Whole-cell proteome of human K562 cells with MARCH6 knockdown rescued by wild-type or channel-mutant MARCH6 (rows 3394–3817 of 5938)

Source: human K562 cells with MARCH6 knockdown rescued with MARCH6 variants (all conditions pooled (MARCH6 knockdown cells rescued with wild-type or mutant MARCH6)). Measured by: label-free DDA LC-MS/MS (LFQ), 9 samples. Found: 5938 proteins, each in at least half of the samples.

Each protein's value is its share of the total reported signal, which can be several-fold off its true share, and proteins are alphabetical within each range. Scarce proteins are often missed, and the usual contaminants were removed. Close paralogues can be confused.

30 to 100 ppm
ATP-binding cassette sub-family D member 3 (ABCD3)
Phosphatidylserine lipase ABHD16A (ABHD16A)
Tyrosine-protein kinase ABL1 (ABL1)
BRISC complex subunit Abraxas 2 (ABRAXAS2)
Short/branched chain specific acyl-CoA dehydrogenase, mitochondrial (ACADSB)
Malonate--CoA ligase ACSF3, mitochondrial (ACSF3)
2-aminoethanethiol dioxygenase (ADO)
Arf-GAP with GTPase, ANK repeat and PH domain-containing protein 3 (AGAP3)
A-kinase anchor protein 8 (AKAP8)
Aldo-keto reductase family 1 member C3 (AKR1C3)
Proline-rich AKT1 substrate 1 (AKT1S1)
Aldehyde dehydrogenase 1A1 (ALDH1A1)
Dol-P-Man:Man(5)GlcNAc(2)-PP-Dol alpha-1,3-mannosyltransferase (ALG3)
RNA demethylase ALKBH5 (ALKBH5)
Probable RNA/DNA demethylase ALKBH6 (ALKBH6)
Nuclear protein AMMECR1 (AMMECR1)
AMP deaminase 2 (AMPD2)
Anaphase-promoting complex subunit 10 (ANAPC10)
Anaphase-promoting complex subunit 4 (ANAPC4)
Rabankyrin-5 (ANKFY1)
AP-1 complex subunit sigma-1A (AP1S1)
Adipocyte plasma membrane-associated protein (APMAP)
DNA dC->dU-editing enzyme APOBEC-3B (APOBEC3B)
Serine/threonine-protein kinase A-Raf (ARAF)
Brefeldin A-inhibited guanine nucleotide-exchange protein 1 (ARFGEF1)
Arfaptin-2 (ARFIP2)
Rho GTPase-activating protein 18 (ARHGAP18)
E3 ubiquitin-protein ligase ARIH2 (ARIH2)
ADP-ribosylation factor-like protein 8A (ARL8A)
Beta-arrestin-1 (ARRB1)
Argininosuccinate lyase (ASL)
ASNSD1
Sarcoplasmic/endoplasmic reticulum calcium ATPase 3 (ATP2A3)
Copper-transporting ATPase 1 (ATP7A)
Aurora kinase A (AURKA)
BRISC and BRCA1-A complex member 1 (BABAM1)
BAG family molecular chaperone regulator 3 (BAG3)
Bargin (BARGIN)
Protein bicaudal D homolog 2 (BICD2)
Baculoviral IAP repeat-containing protein 5 (BIRC5)
Bisphosphoglycerate mutase (BPGM)
Bromodomain-containing protein 2 (BRD2)
Mitotic checkpoint serine/threonine-protein kinase BUB1 beta (BUB1B)
Ester hydrolase C11orf54 (C11orf54)
UPF0696 protein C11orf68 (C11orf68)
Protein C10 (C12orf57)
UPF0235 protein C15orf40 (C15orf40)
UPF0598 protein C8orf82 (C8orf82)
Caspase-9 (CASP9)
Coiled-coil and C2 domain-containing protein 1B (CC2D1B)
Coiled-coil domain-containing protein 90B, mitochondrial (CCDC90B)
Coiled-coil domain-containing protein 93 (CCDC93)
G2/mitotic-specific cyclin-B2 (CCNB2)
Serine/threonine-protein kinase MRCK alpha (CDC42BPA)
CDC42 small effector protein 2 (CDC42SE2)
Cyclin-dependent kinase 2-associated protein 1 (CDK2AP1/CDK2AP2)
Centromere protein H (CENPH)
Centrosomal protein of 85 kDa (CEP85)
Ceramide transfer protein (CERT1)
Centrin-2 (CETN2)
Craniofacial development protein 1 (CFDP1)
Chromatin assembly factor 1 subunit A (CHAF1A)
Charged multivesicular body protein 7 (CHMP7)
Calcium and integrin-binding protein 1 (CIB1)
CLIP-associating protein 1 (CLASP1)
Polyribonucleotide 5'-hydroxyl-kinase Clp1 (CLP1)
CCR4-NOT transcription complex subunit 7 (CNOT7)
Conserved oligomeric Golgi complex subunit 4 (COG4)
COMM domain-containing protein 10 (COMMD10)
Ubiquinone biosynthesis protein COQ9, mitochondrial (COQ9)
Cleavage stimulation factor subunit 2 tau variant (CSTF2T)
Cytoplasmic tRNA 2-thiolation protein 1 (CTU1)
Pre-mRNA-splicing factor CWC22 homolog (CWC22)
NADH-cytochrome b5 reductase 2 (CYB5R2)
Death-associated protein 1 (DAP)
Lipoamide acyltransferase component of branched-chain alpha-keto acid dehydrogenase complex, mitochondrial (DBT)
DDB1- and CUL4-associated factor 1 (DCAF1)
m7GpppN-mRNA hydrolase (DCP2)
Dynactin subunit 4 (DCTN4)
Sphingolipid delta(4)-desaturase DES1 (DEGS1)
C-myc promoter-binding protein (DENND4A)
Microprocessor complex subunit DGCR8 (DGCR8)
Short-chain dehydrogenase/reductase 3 (DHRS3)
Dehydrogenase/reductase SDR family member 4 (DHRS4)
Endoribonuclease Dicer (DICER1)
Disco-interacting protein 2 homolog B (DIP2B)
Distal membrane-arm assembly complex protein 2 (DMAC2)
DnaJ homolog subfamily C member 1 (DNAJC1)
DnaJ homolog subfamily C member 10 (DNAJC10)
Auxilin (DNAJC6)
Deoxyribonuclease-2-alpha (DNASE2)
2-(3-amino-3-carboxypropyl)histidine synthase subunit 1 (DPH1)
Dipeptidyl peptidase 9 (DPP9)
Dual specificity protein phosphatase 3 (DUSP3)
Dual specificity tyrosine-phosphorylation-regulated kinase 1A (DYRK1A)
Selenocysteine-specific elongation factor (EEFSEC)
Probable RNA-binding protein EIF1AD (EIF1AD)
Elongin-A (ELOA)
Elongator complex protein 4 (ELP4)
ER membrane protein complex subunit 6 (EMC6)
Beta-enolase (ENO3)
Ephrin type-B receptor 6 (EPHB6)
EPM2A-interacting protein 1 (EPM2AIP1)
Endoplasmic reticulum aminopeptidase 1 (ERAP1)
Erlin-1 (ERLIN1)
FAS-associated death domain protein (FADD)
Protein FAM118B (FAM118B)
Constitutive coactivator of PPAR-gamma-like protein 1 (FAM120A)
FERM, ARHGEF and pleckstrin domain-containing protein 2 (FARP2)
FAST kinase domain-containing protein 1, mitochondrial (FASTKD1)
F-box only protein 30 (FBXO30)
rRNA-processing protein FCF1 homolog (FCF1)
Formin-binding protein 4 (FNBP4)
Forkhead box protein K2 (FOXK2)
Protein furry homolog-like (FRYL)
Frataxin, mitochondrial (FXN)
GA-binding protein subunit beta-1 (GABPB1)
Cyclin-G-associated kinase (GAK)
Polypeptide N-acetylgalactosaminyltransferase 5 (GALNT5)
Guanidinoacetate N-methyltransferase (GAMT)
Transcriptional repressor p66-beta (GATAD2B)
1,4-alpha-glucan-branching enzyme (GBE1)
PDZ domain-containing protein GIPC1 (GIPC1)
Golgi apparatus protein 1 (GLG1)
Mannose-1-phosphate guanylyltransferase regulatory subunit alpha (GMPPA)
GMP reductase 1 (GMPR)
Guanine nucleotide-binding protein G(q) subunit alpha (GNAQ)
Dihydroxyacetone phosphate acyltransferase (GNPAT)
Vesicle transport protein GOT1B (GOLT1B)
G patch domain-containing protein 11 (GPATCH11)
Glycerol-3-phosphate dehydrogenase 1-like protein (GPD1L)
Beta-adrenergic receptor kinase 1 (GRK2)
General transcription factor IIH subunit 1 (GTF2H1)
G2 and S phase-expressed protein 1 (GTSE1)
Hydroxyacylglutathione hydrolase, mitochondrial (HAGH)
HAUS augmin-like complex subunit 2 (HAUS2)
HAUS augmin-like complex subunit 4 (HAUS4)
HCLS1-associated protein X-1 (HAX1)
Haloacid dehalogenase-like hydrolase domain-containing protein 2 (HDHD2)
HEAT repeat-containing protein 3 (HEATR3)
Probable E3 ubiquitin-protein ligase HECTD4 (HECTD4)
Protein HEXIM1 (HEXIM1)
Adenosine 5'-monophosphoramidase HINT3 (HINT3)
SWI/SNF-related matrix-associated actin-dependent regulator of chromatin subfamily E member 1-related (HMG20B)
Homeobox protein Hox-B9 (HOXB9)
Heparan sulfate 2-O-sulfotransferase 1 (HS2ST1)
Putative heat shock protein HSP 90-beta 4 (HSP90AB4P)
Intercellular adhesion molecule 2 (ICAM2)
Integrator complex subunit 1 (INTS1)
Integrator complex subunit 3 (INTS3)
Immunity-related GTPase family Q protein (IRGQ)
Histone acetyltransferase KAT7 (KAT7)
Katanin p80 WD40 repeat-containing subunit B1 (KATNB1)
Lysine-specific demethylase 6A (KDM6A)
Protein KTI12 homolog (KTI12)
Trans-3-hydroxy-L-proline dehydratase (L3HYPDH)
Serine/threonine-protein kinase LATS1 (LATS1)
Leucine carboxyl methyltransferase 1 (LCMT1)
tRNA wybutosine-synthesizing protein 4 (LCMT2)
LEM domain-containing protein 2 (LEMD2)
LETM1 domain-containing protein 1 (LETMD1)
Lethal(2) giant larvae protein homolog 1 (LLGL1)
Endoplasmic reticulum junction formation protein lunapark (LNPK)
DISP complex protein LRCH3 (LRCH3)
Ligand-dependent nuclear receptor-interacting factor 1 (LRIF1)
Leucine-rich repeat flightless-interacting protein 2 (LRRFIP2)
E3 ubiquitin-protein ligase LRSAM1 (LRSAM1)
LYR motif-containing protein 4 (LYRM4)
E3 ubiquitin-protein transferase MAEA (MAEA)
Dual specificity mitogen-activated protein kinase kinase 4 (MAP2K4)
Dual specificity mitogen-activated protein kinase kinase 7 (MAP2K7)
Mitogen-activated protein kinase kinase kinase 4 (MAP3K4)
MAP kinase-activated protein kinase 3 (MAPKAPK3)
Microtubule-associated protein RP/EB family member 3 (MAPRE3)
Acyl-coenzyme A thioesterase MBLAC2 (MBLAC2)
Chromatin modification-related protein MEAF6 (MEAF6)
Mediator of RNA polymerase II transcription subunit 1 (MED1)
Mediator of RNA polymerase II transcription subunit 12 (MED12)
Mediator of RNA polymerase II transcription subunit 18 (MED18)
Mediator of RNA polymerase II transcription subunit 23 (MED23)
Menin (MEN1)
tRNA (guanine-N(7)-)-methyltransferase (METTL1)
tRNA N(3)-cytidine methyltransferase METTL2B (METTL2B/METTL2A)
N(6)-adenosine-methyltransferase catalytic subunit METTL3 (METTL3)
Transport and Golgi organization protein 1 homolog (MIA3)
Alternative protein MKKS (MKKS)
ER membrane protein complex subunit 5 (MMGT1)
MORC family CW-type zinc finger protein 3 (MORC3)
Mortality factor 4-like protein 1 (MORF4L1)
DNA-3-methyladenine glycosylase (MPG)
M-phase phosphoprotein 8 (MPHOSPH8)
MRG/MORF4L-binding protein (MRGBP)
Large ribosomal subunit protein uL18m (MRPL18)
Large ribosomal subunit protein bL32m (MRPL32)
Large ribosomal subunit protein mL42 (MRPL42)
Small ribosomal subunit protein mS33 (MRPS33)
NADH-ubiquinone oxidoreductase chain 1 (MT-ND1)
Metastasis-associated protein MTA1 (MTA1)
Mitochondrial carrier homolog 1 (MTCH1)
5-taurinomethyluridine-[tRNA] synthase subunit MTO1, mitochondrial (MTO1)
Methionine synthase (MTR)
Myeloid-associated differentiation marker (MYADM)
Nucleus accumbens-associated protein 1 (NACC1)
N-acetyl-D-glucosamine kinase (NAGK)
Nibrin (NBN)
Neurocalcin-delta (NCALD)
Condensin-2 complex subunit D3 (NCAPD3)
NADH dehydrogenase [ubiquinone] 1 beta subcomplex subunit 8, mitochondrial (NDUFB8)
E3 ubiquitin-protein ligase NEDD4 (NEDD4)
Nuclear factor 1 C-type (NFIC)
Protein NipSnap homolog 1 (NIPSNAP1)
NLR family CARD domain-containing protein 3 (NLRC3)
COUP transcription factor 2 (NR2F2/NR2F1)
Histone-lysine N-methyltransferase NSD2 (NSD2)
Histone-lysine N-methyltransferase NSD3 (NSD3)
NEDD8 ultimate buster 1 (NUB1)
Oxysterol-binding protein-related protein 3 (OSBPL3)
Osteoclast-stimulating factor 1 (OSTF1)
Protein PALS2 (PALS2)
4'-phosphopantetheine phosphatase (PANK4)
Beta-parvin (PARVB)
Protein polybromo-1 (PBRM1)
Protein disulfide-isomerase A5 (PDIA5)
Chronophin (PDXP)
PHD finger protein 3 (PHF3)
PH-interacting protein (PHIP)
Phosphorylase b kinase regulatory subunit beta (PHKB)
Phosphatidylinositol 5-phosphate 4-kinase type-2 beta (PIP4K2B)
Polyamine-modulated factor 1 (PMF1)
Phosphomevalonate kinase (PMVK)
DNA polymerase beta (POLB)
DNA polymerase epsilon catalytic subunit A (POLE)
DNA polymerase epsilon subunit 2 (POLE2)
DNA polymerase subunit gamma-2 (POLG2)
DNA-directed RNA polymerase I subunit RPA43 (POLR1F)
DNA-directed RNA polymerase II subunit RPB4 (POLR2D)
DNA-directed RNA polymerase II subunit RPB9 (POLR2I)
DNA-directed RNA polymerase III subunit RPC3 (POLR3C)
DNA-directed RNA polymerase III subunit RPC5 (POLR3E)
POU domain, class 2, transcription factor 1 (POU2F1/POU2F3)
Periphilin-1 (PPHLN1)
Protein phosphatase 1 regulatory subunit 14A (PPP1R14A)
Neurabin-2 (PPP1R9B)
Serine/threonine-protein phosphatase 2A 56 kDa regulatory subunit alpha isoform (PPP2R5A)
Prolyl endopeptidase-like (PREPL)
Protein kinase C alpha type (PRKCA)
Protein arginine N-methyltransferase 7 (PRMT7)
Exopolyphosphatase PRUNE1 (PRUNE1)
N-acetyltaurine hydrolase (PTER)
Receptor-type tyrosine-protein phosphatase C (PTPRC)
Ras-related protein Rab-32 (RAB32)
Ras-related protein Rab-8B (RAB8B)
Geranylgeranyl transferase type-2 subunit alpha (RABGGTA)
Rab-like protein 3 (RABL3)
Probable RNA-binding protein 23 (RBM23)
RNA-binding protein 7 (RBM7)
Rab-interacting lysosomal protein (RILP)
E3 ubiquitin-protein transferase RMND5A (RMND5A)
E3 ubiquitin-protein ligase RNF10 (RNF10)
E3 ubiquitin-protein ligase RNF113A (RNF113A)
E3 ubiquitin-protein ligase RNF181 (RNF181)
E3 ubiquitin-protein ligase RNF5 (RNF5)
Ribonuclease P protein subunit p14 (RPP14)
Regulation of nuclear pre-mRNA domain-containing protein 1A (RPRD1A)
Active regulator of SIRT1 (RPS19BP1)
Pseudouridylate synthase RPUSD2 (RPUSD2)
Ras-related protein R-Ras2 (RRAS2)
Sex comb on midleg-like protein 2 (SCML2)
Splicing regulator SDE2 (SDE2)
Signal peptidase complex catalytic subunit SEC11C (SEC11C)
Protein transport protein Sec23A (SEC23A)
SEC23-interacting protein (SEC23IP)
Protein transport protein Sec24A (SEC24A)
Ethanolaminephosphotransferase 1 (SELENOI)
Selenide, water dikinase 2 (SEPHS2)
Swi5-dependent recombination DNA repair protein 1 homolog (SFR1)
Sideroflexin-4 (SFXN4)
Proton-coupled zinc antiporter SLC30A1 (SLC30A1)
Solute carrier family 35 member F2 (SLC35F2)
Zinc transporter ZIP3 (SLC39A3)
Small integral membrane protein 1 (SMIM1)
Small integral membrane protein 12 (SMIM12)
Vacuolar-sorting protein SNF8 (SNF8)
Sorting nexin-27 (SNX27)
Sterol O-acyltransferase 1 (SOAT1)
Nuclear autoantigen Sp-100 (SP100)
Cytospin-B (SPECC1)
Alpha-N-acetylgalactosaminide alpha-2,6-sialyltransferase 1 (ST6GALNAC1)
Signal transducer and activator of transcription 2 (STAT2)
Metalloreductase STEAP3 (STEAP3)
Syntaxin-binding protein 5 (STXBP5)
Sulfotransferase 1A1 (SULT1A1/SULT1A2)
SUZ RNA-binding domain-containing (SZRD1)
TGF-beta-activated kinase 1 and MAP3K7-binding protein 1 (TAB1)
Deoxyribonuclease TATDN3 (TATDN3)
TBC1 domain family member 10B (TBC1D10B)
Tyrosyl-DNA phosphodiesterase 1 (TDP1)
Tyrosyl-DNA phosphodiesterase 2 (TDP2)
Mitochondrial import inner membrane translocase subunit Tim21 (TIMM21)
Mitochondrial import inner membrane translocase subunit Tim29 (TIMM29)
TLC domain-containing protein 1 (TLCD1)
Bax inhibitor 1 (TMBIM6)
Transmembrane emp24 domain-containing protein 3 (TMED3)
Transmembrane protein 41A (TMEM41A)
Protein disulfide-isomerase TMX3 (TMX3)
TRAF2 and NCK-interacting protein kinase (TNIK)
Target of Myb1 membrane trafficking protein (TOM1)
DNA topoisomerase 3-beta-1 (TOP3B)
Trafficking protein particle complex subunit 12 (TRAPPC12)
Trafficking protein particle complex subunit 13 (TRAPPC13)
Trafficking protein particle complex subunit 4 (TRAPPC4)
Zinc finger protein RFP (TRIM27)
Tripartite motif-containing protein 60 (TRIM60)
Activating signal cointegrator 1 (TRIP4)
tRNA (guanine(37)-N(1))-methyltransferase (TRMT5)
tRNA (adenine(58)-N(1))-methyltransferase catalytic subunit TRMT61A (TRMT61A)
Transformation/transcription domain-associated protein (TRRAP)
Pre-rRNA-processing protein TSR2 homolog (TSR2)
U5 small nuclear ribonucleoprotein TSSC4 (TSSC4)
Twinfilin-1 (TWF1)
Thioredoxin-interacting protein (TXNIP)
Ubiquitin-conjugating enzyme E2 D1 (UBE2D1/UBE2D4)
E3 ubiquitin-protein ligase UBR3 (UBR3)
Putative E3 ubiquitin-protein ligase UBR7 (UBR7)
Ubiquinol-cytochrome c reductase complex assembly factor 1 (UQCC1)
rRNA-processing protein UTP23 homolog (UTP23)
Protein VAC14 homolog (VAC14)
Valine--tRNA ligase, mitochondrial (VARS2)
Vacuolar protein sorting-associated protein 16 homolog (VPS16)
Vacuolar protein sorting-associated protein 33B (VPS33B)
Vacuolar protein sorting-associated protein 37A (VPS37A)
Vacuolar protein sorting-associated protein 45 (VPS45)
Serine/threonine-protein kinase VRK2 (VRK2)
Actin-binding protein WASF2 (WASF2)
WD repeat and FYVE domain-containing protein 1 (WDFY1)
pre-mRNA 3' end processing protein WDR33 (WDR33)
tRNA (34-2'-O)-methyltransferase regulator WDR6 (WDR6)
Solute carrier family 53 member 1 (XPR1)
Zinc finger CCCH domain-containing protein 13 (ZC3H13)
Zinc finger CCCH domain-containing protein 7A (ZC3H7A)
E3 ubiquitin-protein ligase ZFP91 (ZFP91)
MYND-type zinc finger-containing chromatin reader ZMYND8 (ZMYND8)
Zinc finger protein 346 (ZNF346)
Zinc finger protein 574 (ZNF574)
Zinc finger HIT domain-containing protein 2 (ZNHIT2)

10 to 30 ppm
Iron-sulfur clusters transporter ABCB7, mitochondrial (ABCB7)
Long-chain-fatty-acid--CoA ligase 1 (ACSL1)
ATPase family gene 2 protein homolog B (AFG2B)
Anoctamin-10 (ANO10)
Rho guanine nucleotide exchange factor 7 (ARHGEF7)
Activating signal cointegrator 1 complex subunit 1 (ASCC1)
BAG family molecular chaperone regulator 4 (BAG4)
Biogenesis of lysosome-related organelles complex 1 subunit 2 (BLOC1S2)
Calpain-7 (CAPN7)
Cyclin-H (CCNH)
Membrane cofactor protein (CD46)
Sororin (CDCA5)
Centromere protein X (CENPX)
CAP-Gly domain-containing linker protein 1 (CLIP1)
COMM domain-containing protein 4 (COMMD4)
Quinone oxidoreductase-like protein 1 (CRYZL1)
DET1- and DDB1-associated protein 1 (DDA1)
Probable ATP-dependent RNA helicase DHX37 (DHX37)
EEF1A lysine methyltransferase 4 (EEF1AKMT4/EEF1AKMT4-ECE2)
EH domain-binding protein 1-like protein 1 (EHBP1L1)
Histone-lysine N-methyltransferase EHMT1 (EHMT1)
Epithelial cell adhesion molecule (EPCAM)
General transcription and DNA repair factor IIH helicase/translocase subunit XPB (ERCC3)
Low affinity immunoglobulin gamma Fc region receptor II-a (FCGR2A/FCGR2C)
Ferritin light chain (FTL)
Glutamyl-tRNA(Gln) amidotransferase subunit B, mitochondrial (GATB)
DNA replication complex GINS protein PSF1 (GINS1)
Guanine nucleotide-binding protein subunit alpha-13 (GNA13)
Golgi-associated PDZ and coiled-coil motif-containing protein (GOPC)
GRB2-related adapter protein 2 (GRAP2)
General transcription factor IIE subunit 1 (GTF2E1)
GTP-binding protein 2 (GTPBP2)
Beta-glucuronidase (GUSB)
Glycogen [starch] synthase, muscle (GYS1)
Intraflagellar transport protein 80 homolog (IFT80/TRIM59)
Inhibitor of growth protein 5 (ING5)
KH homology domain-containing protein 4 (KHDC4)
Ragulator complex protein LAMTOR4 (LAMTOR4)
Lysophospholipid acyltransferase 5 (LPCAT3)
Alpha-2-macroglobulin receptor-associated protein (LRPAP1)
Melanoma-associated antigen C2 (MAGEC2)
Mediator of RNA polymerase II transcription subunit 27 (MED27)
RNA N(6)-adenosine-methyltransferase METTL16 (METTL16)
Multiple myeloma tumor-associated protein 2 (MMTAG2)
Mortality factor 4-like protein 2 (MORF4L2)
Methylsterol monooxygenase 1 (MSMO1)
NADH-ubiquinone oxidoreductase chain 5 (MT-ND5)
Nuclear prelamin A recognition factor (NARF)
Cytoplasmic protein NCK2 (NCK2)
NADH dehydrogenase [ubiquinone] 1 beta subcomplex subunit 7 (NDUFB7)
NAD-capped RNA hydrolase NUDT12 (NUDT12)
Peroxisome assembly protein 26 (PEX26)
Peroxisomal targeting signal 1 receptor (PEX5)
Phosphatidylinositol 4-kinase type 2-alpha (PI4K2A)
Phosphatidylinositol 3-kinase catalytic subunit type 3 (PIK3C3)
1-phosphatidylinositol 4,5-bisphosphate phosphodiesterase gamma-1 (PLCG1)
Pleckstrin homology domain-containing family F member 2 (PLEKHF2)
Protein O-glucosyltransferase 3 (POGLUT3)
DNA-directed RNA polymerases I, II, and III subunit RPABC4 (POLR2K)
Serine/threonine-protein phosphatase 6 regulatory subunit 2 (PPP6R2)
Tyrosine-protein phosphatase non-receptor type 7 (PTPN7)
Paxillin (PXN)
Reticulophagy regulator 3 (RETREG3)
Rho-associated protein kinase 2 (ROCK2)
Secretory carrier-associated membrane protein 2 (SCAMP2)
Adenosine 3'-phospho 5'-phosphosulfate transporter 1 (SLC35B2)
SNARE-associated protein Snapin (SNAPIN)
Serine/threonine-protein kinase 4 (STK4)
Synaptojanin-2 (SYNJ2)
Transcriptional adapter 3 (TADA3)
TBC1 domain family member 13 (TBC1D13)
Testin (TES)
Acyl-coenzyme A thioesterase THEM4 (THEM4)
Ubiquitin-protein ligase E3C (UBE3C)
E3 ubiquitin-protein ligase UBR2 (UBR2)
2-hydroxyacylsphingosine 1-beta-galactosyltransferase (UGT8)
Ubiquitin carboxyl-terminal hydrolase 11 (USP11)
DNA repair protein complementing XP-C cells (XPC)
Zinc finger protein 330 (ZNF330)